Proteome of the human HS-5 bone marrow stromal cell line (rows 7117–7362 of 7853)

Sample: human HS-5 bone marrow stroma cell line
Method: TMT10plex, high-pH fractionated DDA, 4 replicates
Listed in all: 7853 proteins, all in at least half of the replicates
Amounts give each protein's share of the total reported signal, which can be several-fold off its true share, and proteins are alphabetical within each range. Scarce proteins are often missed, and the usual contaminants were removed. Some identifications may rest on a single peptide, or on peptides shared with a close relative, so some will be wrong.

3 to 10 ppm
ACSS3 – Acyl-CoA synthetase short-chain family member 3, mitochondrial
ANGPTL2 – Angiopoietin-related protein 2
APBA1 – Amyloid-beta A4 precursor protein-binding family A member 1
ATAD5 – ATPase family AAA domain-containing protein 5
ATF6 – Cyclic AMP-dependent transcription factor ATF-6 alpha
ATG2A – Autophagy-related protein 2 homolog A
ATP6V0D2 – V-type proton ATPase subunit d 2
BIRC5 – Baculoviral IAP repeat-containing protein 5
C19orf12 – Protein C19orf12
C1orf50 – Uncharacterized protein C1orf50
CAND2 – Cullin-associated NEDD8-dissociated protein 2
CBX4 – E3 SUMO-protein ligase CBX4
CCNC – Cyclin-C
CD320 – CD320 antigen
CD40 – CD40 antigen (TNF receptor superfamily member 5), isoform CRA_c
CDKN3 – Cyclin-dependent kinase inhibitor 3
CHCHD7 – Coiled-coil-helix-coiled-coil-helix domain-containing protein 7
CHSY3 – Chondroitin sulfate synthase 3
CLCN5 – H(+)/Cl(-) exchange transporter 5
CMIP – C-Maf-inducing protein
DNAJC15 – DnaJ homolog subfamily C member 15
DUS1L – tRNA-dihydrouridine(16/17) synthase [NAD(P)(+)]-like
ECE2 – Endothelin-converting enzyme 2
ELL2 – RNA polymerase II elongation factor ELL2
ENTPD5 – Ectonucleoside triphosphate diphosphohydrolase 5
ERC2 – ERC protein 2
ESRRA – Steroid hormone receptor ERR1
FASTKD1 – FAST kinase domain-containing protein 1, mitochondrial
FGFR1 – Fibroblast growth factor receptor
FLAD1 – FAD synthase
GMNC – Geminin coiled-coil domain-containing protein 1
GSTM1 – Glutathione S-transferase Mu 1
GTSE1 – G2 and S phase-expressed protein 1
H1-1 – Histone H1.1
HDDC3 – Guanosine-3',5'-bis(diphosphate) 3'-pyrophosphohydrolase MESH1
HEMK2 – Methyltransferase HEMK2
HEXIM2 – Protein HEXIM2
IFT22 – Intraflagellar transport protein 22 homolog
IL16 – Pro-interleukin-16
IRAK2 – Interleukin-1 receptor-associated kinase-like 2
ITGB1BP1 – Integrin beta 1 binding protein 1, isoform CRA_g
JADE3 – Protein Jade-3
JMJD8 – JmjC domain-containing protein 8
KCTD15 – BTB/POZ domain-containing protein KCTD15
KDM4A – Lysine-specific demethylase 4A
KDM5B – Jumonji, AT rich interactive domain 1B (RBP2-like), isoform CRA_a
LRP10 – Low-density lipoprotein receptor-related protein 10
LRRC1 – Leucine-rich repeat-containing protein 1
MANBAL – Protein MANBAL
MAOA – Amine oxidase [flavin-containing] A
MARCHF7 – E3 ubiquitin-protein ligase MARCHF7
MAST2 – Microtubule-associated serine/threonine-protein kinase 2
MCL1 – Induced myeloid leukemia cell differentiation protein Mcl-1
MDP1 – Magnesium-dependent phosphatase 1
MEIS3P1 – Putative homeobox protein Meis3-like 1
METTL10 – Protein-lysine N-methyltransferase METTL10
METTL8 – Methyltransferase-like protein 8
MFSD8 – Major facilitator superfamily domain-containing protein 8
MIER2 – Mesoderm induction early response protein 2
MMACHC – Methylmalonic aciduria and homocystinuria type C protein
NCOA2 – Nuclear receptor coactivator 2
NFIL3 – Nuclear factor interleukin-3-regulated protein
NOVA2 – RNA-binding protein Nova-2
NPRL2 – GATOR1 complex protein NPRL2
NR2C1 – Nuclear receptor subfamily 2 group C member 1
NRM – Nurim
NUBP2 – Cytosolic Fe-S cluster assembly factor NUBP2
OSTM1 – Osteopetrosis-associated transmembrane protein 1
PDP2 – [Pyruvate dehydrogenase [acetyl-transferring]]-phosphatase 2, mitochondrial
PLEKHG5 – Pleckstrin homology domain-containing family G member 5
POP7 – Ribonuclease P protein subunit p20
POU2F2 – POU domain protein
PRDM2 – PR domain zinc finger protein 2
PRKY – Putative serine/threonine-protein kinase PRKY
RBBP8 – DNA endonuclease RBBP8
RDH10 – Retinol dehydrogenase 10
SCD – Stearoyl-CoA desaturase
SCMH1 – Polycomb protein SCMH1
SEC14L1 – SEC14-like protein 1
SEMA4B – Semaphorin-4B
SETD6 – N-lysine methyltransferase SETD6
SIRT5 – NAD-dependent protein deacylase sirtuin-5, mitochondrial
SLC12A6 – Solute carrier family 12 member 6
SLC25A30 – Kidney mitochondrial carrier protein 1
SLC35G2 – Solute carrier family 35 member G2
SMAD5 – Mothers against decapentaplegic homolog 5
SPPL3 – Signal peptide peptidase-like 3
ST3GAL1 – CMP-N-acetylneuraminate-beta-galactosamide-alpha-2,3-sialyltransferase 1
ST3GAL4 – CMP-N-acetylneuraminate-beta-galactosamide-alpha-2,3-sialyltransferase 4
STC1 – Stanniocalcin-1
TIMM13 – Mitochondrial import inner membrane translocase subunit Tim13
TMEM168 – Transmembrane protein 168
TMEM237 – Transmembrane protein 237
TTC33 – Tetratricopeptide repeat protein 33
TUBAL3 – Tubulin alpha chain-like 3
UBE2A – Ubiquitin-conjugating enzyme E2 A
UBE2E3 – Ubiquitin-conjugating enzyme E2 E3
UBXN2A – UBX domain-containing protein 2A
UNG – Uracil-DNA glycosylase
VPS37C – Vacuolar protein sorting-associated protein 37C
VSIR – V-type immunoglobulin domain-containing suppressor of T-cell activation
ZBTB9 – Zinc finger and BTB domain-containing protein 9
ZFAND2B – AN1-type zinc finger protein 2B
ZFAND5 – AN1-type zinc finger protein 5
ZFHX3 – Zinc finger homeobox protein 3
ZNF768 – Zinc finger protein 768
ZNHIT3 – Zinc finger HIT domain-containing protein 3

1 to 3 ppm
ABCD4 – Lysosomal cobalamin transporter ABCD4
ABHD5 – 1-acylglycerol-3-phosphate O-acyltransferase ABHD5
ADCK5 – Uncharacterized aarF domain-containing protein kinase 5
ADM – Pro-adrenomedullin
AFF1 – AF4/FMR2 family member 1
ALPK2 – Alpha-protein kinase 2
AMD1 – S-adenosylmethionine decarboxylase proenzyme
AMN1 – Protein AMN1 homolog
AP1S3 – AP-1 complex subunit sigma-3
AP5B1 – AP-5 complex subunit beta-1
ATF2 – Cyclic AMP-dependent transcription factor ATF-2
ATXN7L3B – Ataxin-7-like protein 3B
BIRC3 – Baculoviral IAP repeat-containing protein 3
BMAL1 – Basic helix-loop-helix ARNT-like protein 1
BORCS6 – BLOC-1-related complex subunit 6
BTBD6 – BTB/POZ domain-containing protein 6
C1orf52 – UPF0690 protein C1orf52
CACHD1 – VWFA and cache domain-containing protein 1
CDCA3 – Cell division cycle-associated protein 3
CDKN2D – Cyclin-dependent kinase 4 inhibitor D
CENPP – Centromere protein P
CEP44 – Centrosomal protein of 44 kDa
CGRRF1 – Cell growth regulator with RING finger domain protein 1
CHPT1 – Cholinephosphotransferase 1
CHST2 – Carbohydrate sulfotransferase 2
CLK4 – Dual-specificity protein kinase CLK4
CNTLN – Centlein
CNTROB – Centrobin
DENND1B – DENN domain-containing protein 1B
DNAJB9 – DnaJ homolog subfamily B member 9
DOLK – Dolichol kinase
DSEL – Dermatan-sulfate epimerase-like protein
DTWD2 – tRNA-uridine aminocarboxypropyltransferase 2
DUSP5 – Dual specificity protein phosphatase 5
E9PBE3 – BBSome complex member BBS5
EAPP – E2F-associated phosphoprotein
EEIG1 – Early estrogen-induced gene 1 protein
EIF4EBP1 – Eukaryotic translation initiation factor 4E-binding protein 1
EPC2 – Enhancer of polycomb homolog 2
EPHB1 – Ephrin type-B receptor 1
EPHB2 – Ephrin type-B receptor 2
FAM168B – Myelin-associated neurite-outgrowth inhibitor
FBXO45 – F-box/SPRY domain-containing protein 1
FEZ2 – Fasciculation and elongation protein zeta 2 (Zygin II), isoform CRA_d
FJX1 – Four-jointed box protein 1
FOXJ3 – Forkhead box J3, isoform CRA_b
FOXO3 – Forkhead box protein O3
FZD6 – Frizzled-6
GINS2 – DNA replication complex GINS protein PSF2
GNPTG – N-acetylglucosamine-1-phosphotransferase subunit gamma
GRK3 – G protein-coupled receptor kinase 3
HACE1 – E3 ubiquitin-protein ligase HACE1
HMGXB4 – HMG domain-containing protein 4
HOOK2 – Protein Hook homolog 2
IFI27L2 – Family with sequence similarity 14, member A, isoform CRA_b
IFITM3 – Interferon-induced transmembrane protein 3
IFNGR1 – Interferon gamma receptor 1
IFT20 – Intraflagellar transport protein 20 homolog
IFT52 – Intraflagellar transport protein 52 homolog
IMPA2 – Inositol monophosphatase 2
ITGAX – Integrin alpha-X
KBTBD6 – Kelch repeat and BTB domain-containing protein 6
KLHL20 – Kelch-like protein 20
KYAT1 – Cysteine conjugate-beta lyase cytoplasmic (Glutamine transaminase K, kyneurenine aminotransferase), isoform CRA_b
LENG9 – Leukocyte receptor cluster member 9
LMBRD1 – Lysosomal cobalamin transport escort protein LMBD1
LRR1 – Leucine-rich repeat protein 1
MARCHF6 – E3 ubiquitin-protein ligase MARCHF6
MDK – Midkine
MED10 – Mediator of RNA polymerase II transcription subunit 10
MICA – MHC class I polypeptide-related sequence A
MLF1 – Myeloid leukemia factor 1
MLPH – Melanophilin
MOCOS – Molybdenum cofactor sulfurase
MRPS23 – Small ribosomal subunit protein mS23
NDOR1 – NADPH-dependent diflavin oxidoreductase 1
NUDT18 – 8-oxo-dGDP phosphatase NUDT18
OSBPL10 – Oxysterol-binding protein-related protein 10
PAG1 – Phosphoprotein associated with glycosphingolipid-enriched microdomains 1
PBX3 – Pre-B-cell leukemia transcription factor 3
PCDHB10 – Protocadherin beta-10
PDE5A – Phosphodiesterase
PFKFB3 – 6-phosphofructo-2-kinase/fructose-2,6-bisphosphatase 3
PGM5 – Phosphoglucomutase-like protein 5
PHETA1 – Sesquipedalian-1
PLP2 – Proteolipid protein 2
PMF1 – Polyamine-modulated factor 1
PNPLA4 – Patatin-like phospholipase domain-containing protein 4
PPP2R5B – Serine/threonine-protein phosphatase 2A 56 kDa regulatory subunit beta isoform
PRG4 – Proteoglycan 4
PRPF40B – PRP40 pre-mRNA processing factor 40 homolog B (Yeast), isoform CRA_a
PYCARD – Apoptosis-associated speck-like protein containing a CARD
RAB11A – Ras-related protein Rab-11A
RAB3IL1 – Guanine nucleotide exchange factor for Rab-3A
RAB6B – Ras-related protein Rab-6B
RAD54L2 – Helicase ARIP4
RAPGEF1 – Rap guanine nucleotide exchange factor 1
RNASET2 – Ribonuclease T2
RNF170 – E3 ubiquitin-protein ligase RNF170
SARAF – Store-operated calcium entry-associated regulatory factor
SAV1 – Protein salvador homolog 1
SCAP – Sterol regulatory element-binding protein cleavage-activating protein
SERF1A – Small EDRK-rich factor 1
SEZ6L2 – Seizure 6-like protein 2
SIVA1 – Apoptosis regulatory protein Siva
SLC31A1 – High affinity copper uptake protein 1
SLC41A3 – Solute carrier family 41 member 3
SNCB – Beta-synuclein
SOS2 – Son of sevenless homolog 2
SRPX2 – Sushi repeat-containing protein SRPX2
STARD10 – PCTP-like protein
STK35 – Serine/threonine-protein kinase 35
SUPT7L – STAGA complex 65 subunit gamma
SUV39H2 – Histone-lysine N-methyltransferase SUV39H2
TARBP1 – tRNA (guanosine(18)-2'-O)-methyltransferase TARBP1
TCEA2 – Transcription elongation factor A protein 2
TENT2 – Poly(A) RNA polymerase GLD2
TIAM1 – Rho guanine nucleotide exchange factor TIAM1
TICRR – Treslin
TIFA – TRAF-interacting protein with FHA domain-containing protein A
TIMM17B – Mitochondrial import inner membrane translocase subunit Tim17-B
TMEM120B – Transmembrane protein 120B
TMEM161B – Transmembrane protein 161B
TMEM175 – Endosomal/lysomomal potassium channel TMEM175
TMEM200A – Transmembrane protein 200A
TNIK – TRAF2 and NCK-interacting protein kinase
TPD52 – Tumor protein D52
TPRN – Taperin
TRAK1 – Trafficking kinesin-binding protein 1
TRAM1L1 – Translocating chain-associated membrane protein 1-like 1
TSEN15 – tRNA-splicing endonuclease subunit Sen15
UBALD1 – UBA-like domain-containing protein 1
UQCC3 – Ubiquinol-cytochrome-c reductase complex assembly factor 3
UXS1 – UDP-glucuronic acid decarboxylase 1
VAMP5 – Vesicle-associated membrane protein 5
ZDHHC17 – Palmitoyltransferase ZDHHC17
ZDHHC7 – Palmitoyltransferase ZDHHC7
ZHX1 – Zinc fingers and homeoboxes protein 1
ZNF410 – Zinc finger protein 410